# At1g72410 (COP1-interacting protein-like protein), Arabidopsis thaliana

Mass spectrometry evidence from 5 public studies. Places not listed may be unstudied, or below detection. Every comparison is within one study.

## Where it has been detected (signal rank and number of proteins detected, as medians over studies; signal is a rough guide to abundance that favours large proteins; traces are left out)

seedling | #3400 of 5800 (3 studies, 1500 to 4200)
whole plant | #5200 of 10000 (1 study)

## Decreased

24 h white light vs 0 h (etiolated) — whole seedlings of Arabidopsis thaliana Col-0 grown 3 days in the dark — 1.5× (n=3)
96 h white light vs 0 h (etiolated) — whole seedlings of Arabidopsis thaliana Col-0 grown 3 days in the dark — 1.8× (n=3)

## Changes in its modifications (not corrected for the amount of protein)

S619 phosphorylation (AT1G72410): phosphate vs phosphate-starved — Arabidopsis thaliana suspension cell cultures — 4.4× higher (n=4)
S628 phosphorylation (AT1G72410): phosphate vs phosphate-starved — Arabidopsis thaliana suspension cell cultures — 3.1× higher (n=4)
S649 and/or S652 phosphorylation (AT1G72410): phosphate vs phosphate-starved — Arabidopsis thaliana suspension cell cultures — 2.4× higher (n=4)